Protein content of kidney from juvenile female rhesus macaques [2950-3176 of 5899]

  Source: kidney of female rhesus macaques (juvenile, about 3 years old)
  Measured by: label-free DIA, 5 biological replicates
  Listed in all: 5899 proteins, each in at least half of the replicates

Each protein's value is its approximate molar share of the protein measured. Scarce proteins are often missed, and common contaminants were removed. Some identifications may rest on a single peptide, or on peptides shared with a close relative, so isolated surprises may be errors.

A0A1D5R120: 13 ppm; SDC1 (Syndecan): 13 ppm; NUDT2 (Bis(5'-nucleosyl)-tetraphosphatase [asymmetrical]): 13 ppm; PAPSS1 (Bifunctional 3'-phosphoadenosine 5'-phosphosulfate synthase 1): 13 ppm; MICAL1 ([F-actin]-monooxygenase MICAL1): 13 ppm; ATP11A (Phospholipid-transporting ATPase): 13 ppm; NDUFAF2 (Mimitin, mitochondrial): 13 ppm; GTPBP1 (GTP-binding protein 1): 13 ppm; AP1M2 (AP-1 complex subunit mu-2): 13 ppm; A0A1D5QSX5: 13 ppm; PNN (Pinin): 13 ppm; LOC114669852 (Reticulocalbin-3): 13 ppm; SPTBN2 (Spectrin beta chain): 13 ppm; ARHGEF7 (Rho guanine nucleotide exchange factor 7): 13 ppm; GDPD3 (Lysophospholipase D GDPD3): 13 ppm; OSBPL8 (Oxysterol-binding protein): 13 ppm; F6RYI5: 13 ppm; IRF2BP2 (Interferon regulatory factor 2-binding protein 2 isoform B): 13 ppm; HSPA13 (Heat shock 70 kDa protein 13): 13 ppm; SCRN3 (Secernin 3): 13 ppm; EMC7 (Endoplasmic reticulum membrane protein complex subunit 7): 13 ppm.
ACP6 (Lysophosphatidic acid phosphatase type 6): 12 ppm; TMEM63A (Transmembrane protein 63A): 12 ppm; IYD (Iodotyrosine deiodinase 1): 12 ppm; JAGN1 (Protein jagunal homolog 1): 12 ppm; ATP13A1 (Endoplasmic reticulum transmembrane helix translocase): 12 ppm; SRP72 (Signal recognition particle 72): 12 ppm; LRATD2 (LRAT domain containing 2): 12 ppm; YIPF5 (Protein YIPF): 12 ppm, seen in 4 of 5; CYFIP2 (Cytoplasmic FMR1-interacting protein): 12 ppm; F7GRE0: 12 ppm; LRRC19 (Leucine-rich repeat-containing protein 19): 12 ppm; F6Y3G0: 12 ppm; A0A1D5QEQ1: 12 ppm; EGK_15287 (Alpha-L-fucosidase): 12 ppm; SLC16A7 (Monocarboxylate transporter 2): 12 ppm; NFU1 (NFU1 iron-sulfur cluster scaffold homolog, mitochondrial): 12 ppm; CCAR1 (Cell division cycle and apoptosis regulator protein 1): 12 ppm; ACOX3 (Acyl-coenzyme A oxidase): 12 ppm; ARPP19 (cAMP-regulated phosphoprotein 19): 12 ppm; FLII (Protein flightless-1 homolog): 12 ppm; EGK_03571 (Alpha-1 type II collagen): 12 ppm.
TRAPPC1 (Potassium voltage-gated channel subfamily A regulatory beta subunit 3): 12 ppm; RFC2 (Replication factor C subunit 2): 12 ppm; NCK1 (Cytoplasmic protein): 12 ppm; P82317 (Neutrophil defensin 2): 12 ppm, seen in 4 of 5; A0A1D5QTR4 (High mobility group protein B3): 12 ppm; A0A1D5QAG0: 12 ppm; MAGOH (Protein mago nashi homolog): 12 ppm; EGK_10105 (AP-1 complex subunit mu-2): 12 ppm; F6UFR3: 12 ppm; DTYMK (Thymidylate kinase): 12 ppm; NGLY1 (Peptide-N(4)-(N-acetyl-beta-glucosaminyl)asparagine amidase): 12 ppm; A0A1D5QC93: 12 ppm; EGK_13498 (Cytochrome P450 3A): 12 ppm; DHRS11 (Dehydrogenase/reductase SDR family member 11): 12 ppm; FAM210A (Protein FAM210A): 12 ppm; AOX1 (aldehyde oxidase): 12 ppm; CROT (Peroxisomal carnitine O-octanoyltransferase): 12 ppm; ACSS2 (Acetyl-coenzyme A synthetase, cytoplasmic): 12 ppm; F6SHW5: 12 ppm; XRN2 (5'-3' exoribonuclease): 12 ppm; TIA1 (TIA1 cytotoxic granule associated RNA binding protein): 12 ppm.
CFDP1 (Craniofacial development protein 1): 12 ppm; PTBP3 (Polypyrimidine tract-binding protein 3): 12 ppm; GMFG (Glia maturation factor): 12 ppm; RAA1 (Angiogenin): 12 ppm; TOR1AIP2 (Torsin A interacting protein 2): 12 ppm; EGK_17842 (Protein unc-45 homolog A): 12 ppm; F7AX91: 12 ppm; SNX30 (Sorting nexin-30): 12 ppm; DOCK8 (Dedicator of cytokinesis 8): 12 ppm; PXK (PX domain-containing protein kinase-like protein): 12 ppm; SELENOF (Selenoprotein F): 12 ppm; DYNC1LI2 (Dynein light intermediate chain): 12 ppm; MARCHF5 (E3 ubiquitin-protein ligase MARCHF5): 12 ppm; A0A1D5RHG2: 12 ppm; GSTA4 (glutathione transferase): 12 ppm; GATB (Glutamyl-tRNA(Gln) amidotransferase subunit B, mitochondrial): 12 ppm; ADISSP (Adipose-secreted signaling protein): 12 ppm, seen in 3 of 5; BAX (Apoptosis regulator BAX): 12 ppm; A0A1D5Q507: 12 ppm; MECP2 (Methyl-CpG-binding protein 2): 12 ppm; CAV2 (Caveolin): 12 ppm, seen in 3 of 5.
EGK_12043 (RING-box protein 2): 12 ppm; PPCDC (Phosphopantothenoylcysteine decarboxylase): 12 ppm; A0A1D5Q4I5: 12 ppm; A0A1D5QGW4: 12 ppm; CGN (Cingulin): 12 ppm; F7B665: 12 ppm; SGTA (Small glutamine-rich tetratricopeptide repeat-containing protein alpha): 12 ppm; CCBL1 (Kynurenine--oxoglutarate transaminase 1): 12 ppm; MGME1 (Mitochondrial genome maintenance exonuclease 1): 12 ppm; STRN3 (Striatin-3): 12 ppm; CD44 (CD44 antigen): 12 ppm; COX20 (Cytochrome c oxidase assembly protein COX20, mitochondrial): 12 ppm; CNOT6L (poly(A)-specific ribonuclease): 12 ppm, seen in 4 of 5; SFXN4 (Sideroflexin-4): 12 ppm; FADD (FAS-associated death domain protein): 12 ppm; SF3B6 (Splicing factor 3B subunit 6): 12 ppm; ATP2B4 (Calcium-transporting ATPase): 12 ppm; MIA2 (Melanoma inhibitory activity protein 2): 12 ppm; PLCL1 (Phosphoinositide phospholipase C): 12 ppm; ICMT (Protein-S-isoprenylcysteine O-methyltransferase): 12 ppm; F6WYP5: 12 ppm.
A0A0H4LDU5 (Immunglobulin light chain variable region): 12 ppm; A0A1D5Q4V8: 12 ppm; SLC9A3 (Sodium/hydrogen exchanger): 12 ppm; SPTA1 (Spectrin alpha chain, erythrocytic 1): 12 ppm; CREB1 (cAMP responsive element binding protein 1): 12 ppm; CIAPIN1 (Anamorsin): 12 ppm; F6W4Z5: 12 ppm, seen in 4 of 5; DKC1 (H/ACA ribonucleoprotein complex subunit DKC1): 12 ppm; F6R5H2: 12 ppm; EPB41L5 (Band 4.1-like protein 5): 12 ppm; AMFR (E3 ubiquitin-protein ligase AMFR): 12 ppm; TRIP10 (Thyroid hormone receptor interactor 10): 12 ppm; EGK_06456 (Phosphatidylinositol 4-phosphate 3-kinase C2 domain-containing subunit alpha): 12 ppm; FNBP1 (Formin binding protein 1): 12 ppm; A0A1D5RAI8: 12 ppm; EGK_05532 (Large ribosomal subunit protein bL35m): 12 ppm; BCLAF1 (BCL2 associated transcription factor 1): 12 ppm; F6YSK1 (Ig-like domain-containing protein): 12 ppm, seen in 3 of 5; MYO18A (Unconventional myosin-XVIIIa): 12 ppm; EGK_03470 (Complex 1 LYR protein domain-containing protein): 12 ppm; A0A1D5R329: 12 ppm.
PIK3R1 (Phosphatidylinositol 3-kinase regulatory subunit alpha): 12 ppm; A0A0H4LVF2 (Immunglobulin light chain variable region): 12 ppm; SRP68 (Signal recognition particle subunit SRP68): 12 ppm; LOC100427967 (Galectin): 12 ppm; DCTN4 (Dynactin subunit 4): 12 ppm; MTMR2 (Phosphatidylinositol-3,5-bisphosphate 3-phosphatase MTMR2): 12 ppm; TRAPPC5 (Trafficking protein particle complex subunit 5): 12 ppm; PAK1 (non-specific serine/threonine protein kinase): 11 ppm; LOC106992427 (RNA-binding protein 14): 11 ppm; SEPHS1 (Selenide, water dikinase 1): 11 ppm; A0A1D5R483: 11 ppm; RAI14 (Retinoic acid induced 14): 11 ppm; ALG11 (GDP-Man:Man(3)GlcNAc(2)-PP-Dol alpha-1,2-mannosyltransferase): 11 ppm; A0A1D5Q108: 11 ppm; F7H436: 11 ppm, seen in 4 of 5; ARFGEF2 (ADP ribosylation factor guanine nucleotide exchange factor 2): 11 ppm; A0A1D5QBC4 (RNA-binding protein 3): 11 ppm; A0A1D5R1E8: 11 ppm; ARHGEF2 (Rho guanine nucleotide exchange factor 2): 11 ppm; NUDT9 (ADP-ribose pyrophosphatase, mitochondrial): 11 ppm; LOC100430319 (PZP alpha-2-macroglobulin like): 11 ppm.
EGK_08981 (Lethal giant larvae homologue 2 domain-containing protein): 11 ppm; EGK_08987 (Integrin beta): 11 ppm; SKIC8 (Superkiller complex protein 8): 11 ppm; F7GVM8: 11 ppm; F6RD69: 11 ppm; ALCAM (CD166 antigen): 11 ppm; F6WLV7: 11 ppm; EGK_14004 (DUF4097 domain-containing protein): 11 ppm; FAM21A (WASH complex subunit FAM21A): 11 ppm; A0A1D5RKM3: 11 ppm, seen in 3 of 5; F7HKB4: 11 ppm; A0A1D5QQR2: 11 ppm; EGK_05659 (E3 SUMO-protein ligase RanBP2): 11 ppm; A0A1D5QBC9: 11 ppm; EGK_02151 (ATP-binding cassette sub-family B member 10, mitochondrial): 11 ppm; A0A1D5QH53: 11 ppm; F7GLR3: 11 ppm; CD14 (Monocyte differentiation antigen CD14): 11 ppm; A0A1D5QTB6: 11 ppm; RPA3 (Replication protein A 14 kDa subunit): 11 ppm; EGK_00223 (Mannan-binding lectin serine protease 2): 11 ppm.
AGPAT5 (1-acyl-sn-glycerol-3-phosphate acyltransferase epsilon): 11 ppm; EGK_04486 (Growth factor receptor-bound protein 14): 11 ppm; VPS25 (Vacuolar protein-sorting-associated protein 25): 11 ppm; PDS5B (PDS5 cohesin associated factor B): 11 ppm; PIN1 (Peptidyl-prolyl cis-trans isomerase): 11 ppm; PRKACB (cAMP-dependent protein kinase): 11 ppm; NUDT6 (Nucleoside diphosphate-linked moiety X motif 6): 11 ppm, seen in 4 of 5; A0A1D5Q2E5: 11 ppm; MB (Myoglobin): 11 ppm; ELP1 (Elongator complex protein 1): 11 ppm; AGO1 (Protein argonaute-1): 11 ppm; LMO7 (LIM domain 7): 11 ppm; BOLA2 (BolA-like protein 2): 11 ppm; GIT2 (GIT ArfGAP 2): 11 ppm; WDR91 (WD repeat-containing protein 91): 11 ppm; A0A1D5Q8V1: 11 ppm; ENOPH1 (Enolase-phosphatase E1): 11 ppm; A0A1D5R5L3: 11 ppm; G7NEN3: 11 ppm; A0A1D5RCC5: 11 ppm; RPA2 (Replication protein A 32 kDa subunit): 11 ppm.
MRPS35 (28S ribosomal protein S35, mitochondrial isoform 1): 11 ppm; A0A1D5QG54: 11 ppm; UGT3A1 (UDP-glucuronosyltransferase): 11 ppm; DAG1 (Dystroglycan 1): 11 ppm; A0A1D5Q7E8: 11 ppm; CFHR2 (Complement factor H related 5): 11 ppm; F7FLB4: 11 ppm; PEX5 (Peroxisomal targeting signal 1 receptor): 11 ppm; GAPVD1 (GTPase-activating protein and VPS9 domain-containing protein 1): 11 ppm; PDIA5 (Protein disulfide-isomerase A5): 11 ppm; EGLN1 (hypoxia-inducible factor-proline dioxygenase): 11 ppm; GALNT11 (Polypeptide N-acetylgalactosaminyltransferase): 11 ppm; IGF2BP2 (Insulin-like growth factor 2 mRNA-binding protein 2): 11 ppm; ERI3 (ERI1 exoribonuclease 3): 11 ppm; UBE2H (Ubiquitin-conjugating enzyme E2 H): 11 ppm; UCK1 (Uridine-cytidine kinase): 11 ppm; CAMK2B (calcium/calmodulin-dependent protein kinase): 11 ppm; HLA-DRB1 (Major histocompatibility complex, class II, DR beta 1): 11 ppm; F6XVG6: 11 ppm; EGK_14526 (CARMIL-like protein): 11 ppm; MYCBP (MYC binding protein): 11 ppm.
PPIL1 (Peptidyl-prolyl cis-trans isomerase): 11 ppm; SON (SON DNA and RNA binding protein): 11 ppm; DHRS3 (Short-chain dehydrogenase/reductase 3): 11 ppm; EGK_04091 (UHRF1-binding protein 1-like protein): 11 ppm; S100A16 (Protein S100): 11 ppm; TMEM9 (Transmembrane protein 9): 11 ppm; F6Z9D7: 11 ppm; GNE (Bifunctional UDP-N-acetylglucosamine 2-epimerase/N-acetylmannosamine kinase): 11 ppm; A0A1D5QAC7: 11 ppm; RBM10 (RNA binding motif protein 10): 11 ppm; WASF2 (Wiskott-Aldrich syndrome protein family member): 11 ppm; RAB25 (Ras-related protein Rab-25): 11 ppm; ROGDI (Protein rogdi homolog): 11 ppm; YIPF3 (Protein YIPF3): 11 ppm; GOSR1 (Golgi SNAP receptor complex member 1): 11 ppm; WASHC4 (WASH complex subunit 4): 11 ppm; TM7SF2 (Delta(14)-sterol reductase TM7SF2): 11 ppm.